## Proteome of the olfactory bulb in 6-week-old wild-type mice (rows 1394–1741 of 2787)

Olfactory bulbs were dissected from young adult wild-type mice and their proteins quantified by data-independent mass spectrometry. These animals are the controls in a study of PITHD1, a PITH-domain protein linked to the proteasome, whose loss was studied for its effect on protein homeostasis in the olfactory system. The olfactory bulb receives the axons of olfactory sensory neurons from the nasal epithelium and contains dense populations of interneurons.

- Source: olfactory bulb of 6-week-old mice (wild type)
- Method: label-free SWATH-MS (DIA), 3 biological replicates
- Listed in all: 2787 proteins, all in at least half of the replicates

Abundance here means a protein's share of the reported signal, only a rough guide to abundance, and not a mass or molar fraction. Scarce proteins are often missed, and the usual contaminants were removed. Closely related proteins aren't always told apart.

- Rab18 [88 ppm]
- Rmdn3 [88 ppm]
- Pld3 [88 ppm]
- Skic8 [87 ppm]
- Atad1 [87 ppm]
- Septin4 [87 ppm]
- Tmem11 [87 ppm]
- Nisch [87 ppm]
- Nceh1 [87 ppm]
- Cyria [87 ppm]
- Gatd1 [87 ppm]
- Arl6ip5 [87 ppm]
- Hint2 [86 ppm]
- Wdr37 [86 ppm]
- Uncharacterized protein C1orf198 homolog (Q8C3W1) [86 ppm]
- Ap1m1 [86 ppm]
- Eif4e [86 ppm]
- Akr1b10 [86 ppm]
- Rpl7a [86 ppm]
- Rab21 [86 ppm]
- Agap3 [85 ppm]
- Bax [85 ppm]
- Ssr1 [85 ppm]
- Uchl5 [85 ppm]
- Tsr2 [85 ppm]
- Mars1 [85 ppm]
- Rab3gap2 [85 ppm]
- Tra2a [85 ppm]
- Nf1 [85 ppm]
- Ddx42 [85 ppm]
- Tagln [84 ppm]
- Rpl3 [84 ppm]
- Pef1 [84 ppm]
- Vcpip1 [84 ppm]
- Uba6 [84 ppm]
- Stx7 [84 ppm]
- Mlf2 [84 ppm]
- RtcA [84 ppm]
- Nampt [84 ppm]
- Atg3 [84 ppm]
- Necab2 [84 ppm]
- Amacr [84 ppm]
- Myh11 [83 ppm]
- Eml1 [83 ppm]
- Pithd1 [83 ppm]
- Timm29 [83 ppm]
- Bzw1 [83 ppm]
- Gria2 [83 ppm]
- Cd81 [83 ppm]
- Rpl9 [83 ppm]
- Nae1 [83 ppm]
- Ppp1r12a [83 ppm]
- Ddx6 [82 ppm]
- Micu3 [82 ppm]
- Gstk1 [82 ppm]
- Armc10 [82 ppm]
- Gnaz [82 ppm]
- Ndufc2 [82 ppm]
- Gcdh [82 ppm]
- Shmt2 [82 ppm]
- Ca1 [82 ppm]
- Nt5c2 [82 ppm]
- Fam177a1 [82 ppm]
- Pitpnm1 [82 ppm]
- Me2 [81 ppm]
- Stmn1 [81 ppm]
- Evl [81 ppm]
- Itsn1 [81 ppm]
- Nucks1 [81 ppm]
- Mpc2 [81 ppm]
- Serpina1d [81 ppm]
- Trio [81 ppm]
- Slc25a1 [81 ppm]
- Psme2 [81 ppm]
- Tubg1 [81 ppm]
- Tiam2 [80 ppm]
- Pex19 [80 ppm]
- Snap29 [80 ppm]
- Fn3krp [80 ppm]
- Anxa3 [80 ppm]
- Atp6v1g2 [80 ppm]
- Abcb1a [80 ppm]
- Alg2 [80 ppm]
- Dnajc11 [80 ppm]
- Rheb [80 ppm]
- Sms [80 ppm]
- Exoc8 [79 ppm]
- Zc2hc1a [79 ppm]
- Lrrc47 [79 ppm]
- Eif3i [79 ppm]
- Mtap [79 ppm]
- Cmbl [79 ppm]
- Ctnnd2 [79 ppm]
- Syt7 [79 ppm]
- Prpf8 [79 ppm]
- Rps14 [78 ppm]
- Vcan [78 ppm]
- Klc4 [78 ppm]
- Hmgb3 [78 ppm]
- Ahnak [78 ppm]
- Mfn2 [78 ppm]
- Cdipt [78 ppm]
- Ptpn23 [78 ppm]
- Grcc10 [78 ppm]
- Ptbp1 [78 ppm]
- Pepd [78 ppm]
- Cope [78 ppm]
- Hmox2 [78 ppm]
- Agap2 [77 ppm]
- Plpp3 [77 ppm]
- Anp32b [77 ppm]
- Trappc2l [77 ppm]
- Ttc38 [77 ppm]
- Ciapin1 [77 ppm]
- Fnta [77 ppm]
- Rgs7 [77 ppm]
- Chga [77 ppm]
- Spryd4 [77 ppm]
- Man2c1 [77 ppm]
- Prph [76 ppm]
- Gmppb [76 ppm]
- Tbc1d24 [76 ppm]
- Myo1c [76 ppm]
- Ncoa5 [76 ppm]
- Cbr3 [75 ppm]
- Clvs1 [75 ppm]
- Abhd10 [75 ppm]
- Mtor [75 ppm]
- Elmo2 [75 ppm]
- Hip1 [75 ppm]
- Selenom [75 ppm]
- Cars1 [75 ppm]
- Ppt1 [75 ppm]
- Eif3l [75 ppm]
- Mdp1 [75 ppm]
- Eif2s3x [75 ppm]
- Lypla1 [75 ppm]
- Mthfd1l [75 ppm]
- Nolc1 [75 ppm]
- Thrap3 [75 ppm]
- Cpne1 [75 ppm]
- Mtfr1l [75 ppm]
- Bag5 [75 ppm]
- Wbp2 [74 ppm]
- Rnmt [74 ppm]
- Eloc [74 ppm]
- Hspbp1 [74 ppm]
- Slc25a27 [74 ppm]
- Nadk2 [74 ppm]
- Srsf10 [74 ppm]
- Exoc7 [73 ppm]
- Ndufb9 [73 ppm]
- Actr10 [73 ppm]
- Gstm2 [73 ppm]
- Pycr3 [73 ppm]
- Llgl1 [73 ppm]
- Washc1 [73 ppm]
- Ppp2r5a [73 ppm]
- Memo1 [73 ppm]
- Vps28 [73 ppm]
- Ddi2 [73 ppm]
- Ctbp2 [73 ppm]
- Lrpap1 [73 ppm]
- Ric8b [72 ppm]
- Dync1i2 [72 ppm]
- Trim3 [72 ppm]
- Vwa5a [72 ppm]
- Ubr4 [72 ppm]
- Ube3a [72 ppm]
- Ehd1 [72 ppm]
- Epn2 [72 ppm]
- Ass1 [72 ppm]
- Wdr44 [72 ppm]
- Atp1b3 [72 ppm]
- Rap1b [72 ppm]
- Hebp1 [72 ppm]
- Rdh14 [71 ppm]
- Adprs [71 ppm]
- Oxsr1 [71 ppm]
- Postn [71 ppm]
- Stk39 [71 ppm]
- Nebl [71 ppm]
- Glrx5 [70 ppm]
- Exog [70 ppm]
- Rrbp1 [70 ppm]
- Sacm1l [70 ppm]
- Eea1 [70 ppm]
- Grin2b [70 ppm]
- Pak2 [70 ppm]
- Mical3 [70 ppm]
- Gorasp2 [70 ppm]
- Gna13 [70 ppm]
- Ociad2 [70 ppm]
- Cad [70 ppm]
- Csnk2b [70 ppm]
- Rnf14 [70 ppm]
- Ank1 [69 ppm]
- Smc3 [69 ppm]
- Impact [69 ppm]
- Pin1 [69 ppm]
- Apool [69 ppm]
- Jup [69 ppm]
- Hp1bp3 [69 ppm]
- Pex5l [68 ppm]
- Msi2 [68 ppm]
- Tmx3 [68 ppm]
- Kpna3 [68 ppm]
- Aspa [68 ppm]
- Nme3 [68 ppm]
- G3bp1 [68 ppm]
- Mrps27 [68 ppm]
- Exoc6b [68 ppm]
- Sar1a [68 ppm]
- Phyhip [68 ppm]
- Rps19 [68 ppm]
- Ptrh2 [68 ppm]
- Mog [68 ppm]
- Lamp2 [67 ppm]
- Gm9774 [67 ppm]
- Arhgef9 [67 ppm]
- Olfm1 [67 ppm]
- Akap5 [67 ppm]
- Clint1 [67 ppm]
- Grin1 [67 ppm]
- Vps50 [67 ppm]
- Cadm4 [67 ppm]
- Asns [67 ppm]
- Rabl2 [67 ppm]
- Rbm3 [66 ppm]
- Htra2 [66 ppm]
- Rpl4 [66 ppm]
- Ttc7b [66 ppm]
- Kpna4 [66 ppm]
- Ccdc22 [66 ppm]
- Dgkb [66 ppm]
- Rab12 [66 ppm]
- Nmral1 [66 ppm]
- Gspt1 [66 ppm]
- Dcaf7 [65 ppm]
- Pgam5 [65 ppm]
- Prpsap1 [65 ppm]
- Timm44 [65 ppm]
- Rps17 [65 ppm]
- Rps5 [65 ppm]
- Sccpdh [65 ppm]
- Tecpr1 [65 ppm]
- Drg2 [65 ppm]
- QNG1 [65 ppm]
- Ptprs [65 ppm]
- Rabl6 [65 ppm]
- Astn1 [65 ppm]
- Jpt1 [65 ppm]
- Ncstn [64 ppm]
- Rab5b [64 ppm]
- Ergic1 [64 ppm]
- Srsf4 [64 ppm]
- Pycr2 [64 ppm]
- Rps9 [64 ppm]
- Rps25 [64 ppm]
- Mag [64 ppm]
- Ppp2r5e [64 ppm]
- Slc17a6 [64 ppm]
- Lsm8 [64 ppm]
- Wdr11 [64 ppm]
- Psmd5 [63 ppm]
- Ppfia3 [63 ppm]
- Mat2a [63 ppm]
- Rpl23 [63 ppm]
- Rpl31 [63 ppm]
- Lum [63 ppm]
- Rap1a [63 ppm]
- Sf3a3 [63 ppm]
- Nif3l1 [63 ppm]
- Dip2b [63 ppm]
- U2surp [63 ppm]
- Nova2 [63 ppm]
- Ggct [63 ppm]
- Ank2 [62 ppm]
- Acot2 [62 ppm]
- Robo2 [62 ppm]
- Pon3 [62 ppm]
- Supt16 [62 ppm]
- Hexa [62 ppm]
- Rpl22 [62 ppm]
- Bclaf1 [62 ppm]
- Rab4b [62 ppm]
- Copg1 [62 ppm]
- Gabra1 [62 ppm]
- Srpk2 [62 ppm]
- Atp8a1 [62 ppm]
- Eif4g2 [62 ppm]
- Cep170 [62 ppm]
- Osbpl8 [62 ppm]
- Pitrm1 [61 ppm]
- Hspg2 [61 ppm]
- Isca2 [61 ppm]
- Acin1 [61 ppm]
- Naga [61 ppm]
- Camkk2 [61 ppm]
- Cygb [61 ppm]
- Sgtb [61 ppm]
- Fech [61 ppm]
- Stub1 [61 ppm]
- Rps6 [61 ppm]
- C2cd2l [61 ppm]
- Gss [60 ppm]
- Ubxn6 [60 ppm]
- Ak4 [60 ppm]
- Acox1 [60 ppm]
- Gapvd1 [60 ppm]
- Cpne4 [60 ppm]
- Cryzl2 [60 ppm]
- Nid2 [60 ppm]
- Ptk2 [60 ppm]
- Braf [60 ppm]
- Cnot1 [60 ppm]
- Nacad [60 ppm]
- Impdh2 [60 ppm]
- Ube2z [60 ppm]
- Rp2 [60 ppm]
- Rbp1 [60 ppm]
- Ranbp3 [59 ppm]
- Csrp1 [59 ppm]
- Usp47 [59 ppm]
- Ado [59 ppm]
- Emc1 [59 ppm]
- Lin7c [59 ppm]
- Osbp [59 ppm]
- Fuom [59 ppm]
- Sart3 [59 ppm]
- Ndufb6 [59 ppm]
- Arl8a [59 ppm]
- Aip [59 ppm]
- Armc6 [59 ppm]
- Dtd1 [58 ppm]
- Pnn [58 ppm]
- Padi2 [58 ppm]
- Tnpo1 [58 ppm]
- Fah [58 ppm]
- Stk24 [58 ppm]
- Snrpd1 [58 ppm]
- Fahd1 [58 ppm]
- Ndufa3 [58 ppm]
- Pde1b [58 ppm]
- Pten [58 ppm]
- Atp9a [57 ppm]
- Pgm3 [57 ppm]
- Rbm39 [57 ppm]